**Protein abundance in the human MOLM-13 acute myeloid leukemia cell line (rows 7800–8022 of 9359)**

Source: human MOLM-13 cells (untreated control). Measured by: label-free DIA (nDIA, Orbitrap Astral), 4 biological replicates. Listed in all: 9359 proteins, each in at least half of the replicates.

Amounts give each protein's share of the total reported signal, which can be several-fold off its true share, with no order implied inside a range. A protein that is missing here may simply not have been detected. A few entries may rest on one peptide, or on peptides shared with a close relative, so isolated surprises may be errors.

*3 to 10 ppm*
Gene,Protein
ACAD11,Acyl-CoA dehydrogenase family member 11
ACVR1B,Activin receptor type-1B
ADAT1,tRNA-specific adenosine deaminase 1
ADGRG5,Adhesion G-protein coupled receptor G5
ANKRD10,Ankyrin repeat domain-containing protein 10
ANKRD11,Ankyrin repeat domain-containing protein 11
APPBP2,Amyloid protein-binding protein 2
ARLN,Sarcoplasmic/endoplasmic reticulum calcium ATPase regulator ARLN
ARMC9,LisH domain-containing protein ARMC9
ARSK,Arylsulfatase K
ASNSD1,Asparagine synthetase domain-containing protein 1
B3GNTL1,Queuosine-tRNA galactosyltransferase
B9D2,B9 domain-containing protein 2
BACH1,Transcription regulator protein BACH1
BAHD1,Bromo adjacent homology domain-containing 1 protein
BDP1,Transcription factor TFIIIB component B'' homolog
BMI1,Polycomb complex protein BMI-1
BMP1,Bone morphogenetic protein 1
BRMS1L,Breast cancer metastasis-suppressor 1-like protein
BSCL2,Seipin
BSN,Protein bassoon
BTN2A1,Butyrophilin subfamily 2 member A1
C5orf24,UPF0461 protein C5orf24
C9orf85,Uncharacterized protein C9orf85
CASP12,Inactive caspase-12
CBLC,E3 ubiquitin-protein ligase CBL-C
CCNE2,G1/S-specific cyclin-E2
CCNQ,Cyclin-Q
CDC37L1,Hsp90 co-chaperone Cdc37-like 1
CENPT,Centromere protein T
CEP170B,Centrosomal protein of 170 kDa protein B
CEP63,Centrosomal protein of 63 kDa
CES2,Cocaine esterase
CETN3,Centrin-3
CFAP418,Cilia- and flagella-associated protein 418
CHIC2,Cysteine-rich hydrophobic domain-containing protein 2
CHST12,Carbohydrate sulfotransferase 12
CILP2,Cartilage intermediate layer protein 2
CINP,Cyclin-dependent kinase 2-interacting protein
CMTM7,CKLF-like MARVEL transmembrane domain-containing protein 7
COL1A1,Collagen alpha-1(I) chain
COQ10A,"Coenzyme Q-binding protein COQ10 homolog A, mitochondrial"
CPAP,Centrosomal P4.1-associated protein
CPEB2,Cytoplasmic polyadenylation element-binding protein 2
CPTP,Ceramide-1-phosphate transfer protein
CRAMP1,Protein cramped-like
CRELD1,Protein disulfide isomerase CRELD1
CYP4V2,Cytochrome P450 4V2
DAB2IP,Disabled homolog 2-interacting protein
DBF4,Protein DBF4 homolog A
DCAF12,DDB1- and CUL4-associated factor 12
DCAF15,DDB1- and CUL4-associated factor 15
DEAF1,Deformed epidermal autoregulatory factor 1 homolog
DNAJC25,DnaJ homolog subfamily C member 25
DNASE1L1,Deoxyribonuclease-1-like 1
DRAM2,DNA damage-regulated autophagy modulator protein 2
DYNC2LI1,Cytoplasmic dynein 2 light intermediate chain 1
ELOVL3,Very long chain fatty acid elongase 3
EPHX2,Bifunctional epoxide hydrolase 2
ERCC8,DNA excision repair protein ERCC-8
ETV4,ETS translocation variant 4
F3,Tissue factor
FAIM,Fas apoptotic inhibitory molecule 1
FAM200C,Protein FAM200C
FBXL3,F-box/LRR-repeat protein 3
FBXO6,F-box only protein 6
FCHSD1,F-BAR and double SH3 domains protein 1
FEZ1,Fasciculation and elongation protein zeta-1
FLVCR1,Choline/ethanolamine transporter FLVCR1
FOXJ2,Forkhead box protein J2
FOXO3B,Forkhead box protein O3B
FSD1L,FSD1-like protein
FUNDC1,FUN14 domain-containing protein 1
FURIN,Furin
GALNT12,Polypeptide N-acetylgalactosaminyltransferase 12
GDF11,Growth/differentiation factor 11
GFOD2,Glucose-fructose oxidoreductase domain-containing protein 2
GK2,Glycerol kinase 2
GNPTAB,N-acetylglucosamine-1-phosphotransferase subunits alpha/beta
GPBP1,Vasculin
GUCD1,Protein GUCD1
GZF1,GDNF-inducible zinc finger protein 1
HASPIN,Serine/threonine-protein kinase haspin
HK3,Hexokinase-3
HLA-DRA,"HLA class II histocompatibility antigen, DR alpha chain"
HTD2,"Hydroxyacyl-thioester dehydratase type 2, mitochondrial"
IGLL1,Immunoglobulin lambda-like polypeptide 1
IGSF8,Immunoglobulin superfamily member 8
IL10RB,Interleukin-10 receptor subunit beta
ING5,Inhibitor of growth protein 5
INO80D,INO80 complex subunit D
ITGB1BP1,Integrin beta-1-binding protein 1
ITPKB,Inositol-trisphosphate 3-kinase B
JAG1,Protein jagged-1
JOSD1,Josephin-1
KAT6B,Histone acetyltransferase KAT6B
KLHL22,Kelch-like protein 22
KLHL26,Kelch-like protein 26
KLHL36,Kelch-like protein 36
LAMA2,Laminin subunit alpha-2
LCOR,Ligand-dependent corepressor
LDHD,"Probable D-lactate dehydrogenase, mitochondrial"
LIAT1,Protein LIAT1
LINC01547,Uncharacterized protein encoded by LINC01547
LIPE,Hormone-sensitive lipase
LMBRD1,Lysosomal cobalamin transport escort protein LMBD1
LRP8,Low-density lipoprotein receptor-related protein 8
LRRC25,Leucine-rich repeat-containing protein 25
LRRC28,Leucine-rich repeat-containing protein 28
LRRC7,Leucine-rich repeat-containing protein 7
LRRIQ3,Leucine-rich repeat and IQ domain-containing protein 3
LYRM1,LYR motif-containing protein 1
MAP1A,Microtubule-associated protein 1A
MAP3K5,Mitogen-activated protein kinase kinase kinase 5
MAP3K6,Mitogen-activated protein kinase kinase kinase 6
MDM1,Nuclear protein MDM1
MEGF8,Multiple epidermal growth factor-like domains protein 8
MFHAS1,Malignant fibrous histiocytoma-amplified sequence 1
MGAT4B,"Alpha-1,3-mannosyl-glycoprotein 4-beta-N-acetylglucosaminyltransferase B"
MIB2,E3 ubiquitin-protein ligase MIB2
MIER3,Mesoderm induction early response protein 3
MIIP,Migration and invasion-inhibitory protein
MLH3,DNA mismatch repair protein Mlh3
MTRF1L,"Peptide chain release factor 1-like, mitochondrial"
MTRFR,Mitochondrial translation release factor in rescue
MXI1,Max-interacting protein 1
MYCN,N-myc proto-oncogene protein
MYT1,Myelin transcription factor 1
NABP1,SOSS complex subunit B2
NEDD4,E3 ubiquitin-protein ligase NEDD4
NEDD9,Enhancer of filamentation 1
NEK4,Serine/threonine-protein kinase Nek4
NIN,Ninein
NKAPD1,Uncharacterized protein NKAPD1
NME4,"Nucleoside diphosphate kinase, mitochondrial"
OAF,Out at first protein homolog
OGFRL1,Opioid growth factor receptor-like protein 1
OTUD5,OTU domain-containing protein 5
PCGF5,Polycomb group RING finger protein 5
PER3,Period circadian protein homolog 3
PET117,"Protein PET117 homolog, mitochondrial"
PIGQ,Phosphatidylinositol N-acetylglucosaminyltransferase subunit Q
PIM1,Serine/threonine-protein kinase pim-1
PKD1L1,Polycystin-1-like protein 1
PLEKHB2,Pleckstrin homology domain-containing family B member 2
PLEKHM1,Pleckstrin homology domain-containing family M member 1
PLXNC1,Plexin-C1
POC5,Centrosomal protein POC5
POGLUT2,Protein O-glucosyltransferase 2
POLH,DNA polymerase eta
POLR1H,DNA-directed RNA polymerase I subunit RPA12
POMT2,Protein O-mannosyl-transferase 2
PPARGC1A,Peroxisome proliferator-activated receptor gamma coactivator 1-alpha
PPP2R3B,Serine/threonine-protein phosphatase 2A regulatory subunit B'' subunit beta
PRELID3B,PRELI domain containing protein 3B
PRKX,cAMP-dependent protein kinase catalytic subunit PRKX
PRSS12,Neurotrypsin
PRXL2C,Peroxiredoxin-like 2C
PTTG1,Securin
PTTG1IP,Pituitary tumor-transforming gene 1 protein-interacting protein
R3HCC1L,Coiled-coil domain-containing protein R3HCC1L
RAB40B,Ras-related protein Rab-40B
RAD51B,DNA repair protein RAD51 homolog 2
RASGRP4,RAS guanyl-releasing protein 4
RGS12,Regulator of G-protein signaling 12
RNF10,E3 ubiquitin-protein ligase RNF10
RNF139,E3 ubiquitin-protein ligase RNF139
RNF6,E3 ubiquitin-protein ligase RNF6
RNF7,RING-box protein 2
RYBP,RING1 and YY1-binding protein
SCNM1,Sodium channel modifier 1
SECISBP2,Selenocysteine insertion sequence-binding protein 2
SEPTIN1,Septin-1
SERAC1,Protein SERAC1
SETD9,SET domain-containing protein 9
SH2B1,SH2B adapter protein 1
SLC25A14,Brain mitochondrial carrier protein 1
SLC36A4,Neutral amino acid uniporter 4
SLC4A8,Electroneutral sodium bicarbonate exchanger 1
SLC9A8,Sodium/hydrogen exchanger 8
SMIM13,Small integral membrane protein 13
SMPD2,Sphingomyelin phosphodiesterase 2
SMPDL3A,Cyclic GMP-AMP phosphodiesterase SMPDL3A
SPATA20,Spermatogenesis-associated protein 20
ST6GAL1,"Beta-galactoside alpha-2,6-sialyltransferase 1"
STIL,SCL-interrupting locus protein
STK16,Serine/threonine-protein kinase 16
SUPT3H,Transcription initiation protein SPT3 homolog
TADA2A,Transcriptional adapter 2-alpha
TAF11,Transcription initiation factor TFIID subunit 11
TAFAZZIN,Tafazzin
TECPR2,Tectonin beta-propeller repeat-containing protein 2
TIMP3,Metalloproteinase inhibitor 3
TM2D3,TM2 domain-containing protein 3
TMEM14B,Transmembrane protein 14B
TMEM161B,Transmembrane protein 161B
TMEM219,Insulin-like growth factor-binding protein 3 receptor
TMEM260,Protein O-mannosyl-transferase TMEM260
TMEM268,Transmembrane protein 268
TMEM39A,Transmembrane protein 39A
TMEM59,Transmembrane protein 59
TMEM67,Meckelin
TNFRSF1B,Tumor necrosis factor receptor superfamily member 1B
TPCN2,Two pore channel protein 2
TRAF3IP2,E3 ubiquitin ligase TRAF3IP2
TUBD1,Tubulin delta chain
UACA,Uveal autoantigen with coiled-coil domains and ankyrin repeats
UBL3,Ubiquitin-like protein 3
UBXN2B,UBX domain-containing protein 2B
UMAD1,UBAP1-MVB12-associated (UMA)-domain containing protein 1
USP42,Ubiquitin carboxyl-terminal hydrolase 42
WDR25,WD repeat-containing protein 25
WDR83OS,PAT complex subunit Asterix
ZBTB34,Zinc finger and BTB domain-containing protein 34
ZNF107,Zinc finger protein 107
ZNF131,Zinc finger protein 131
ZNF184,Zinc finger protein 184
ZNF316,Zinc finger protein 316
ZNF317,Zinc finger protein 317
ZNF319,Zinc finger protein 319
ZNF410,Zinc finger protein 410
ZNF430,Zinc finger protein 430
ZNF696,Zinc finger protein 696